Chloroplast elongation factor G___(1 of 1) K02355 - elongation factor G (fusA, GFM, EFG) (EFG1), Chlamydomonas reinhardtii [CHLRE_02g076250v5]

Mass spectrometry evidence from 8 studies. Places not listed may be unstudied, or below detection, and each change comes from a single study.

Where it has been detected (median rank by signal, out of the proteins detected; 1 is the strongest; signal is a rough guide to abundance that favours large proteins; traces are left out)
* cultured cells  #180 of 2000 (7 studies, 88 to 280)

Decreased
* 0.2 M NaCl for 18 h vs time-matched control without added NaCl [cultures of Chlamydomonas reinhardtii low-starch strain CC-4325 sta1-1 grown in TAP medium]: 1.3x (n=2)

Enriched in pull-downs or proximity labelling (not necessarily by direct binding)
* HA-tagged uL5 pull-down (chloramphenicol) vs untagged control pull-down [anti-HA pull-downs from Chlamydomonas reinhardtii cells]: 6.6x (n=3)
* HA-tagged uS3 pull-down (chloramphenicol) vs wild-type untagged control pull-down [anti-HA pull-downs from Chlamydomonas reinhardtii cells]: 9.1x (n=3)

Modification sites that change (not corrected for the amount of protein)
* T127 phosphorylation (CHLRE_02g076250v5): high light for 24 h vs normal light [Chlamydomonas reinhardtii cells grown photoautotrophically in TP medium (strains CC-124, CC-125 and CC-4375 IFT46::YFP)]: 3x higher (n=12)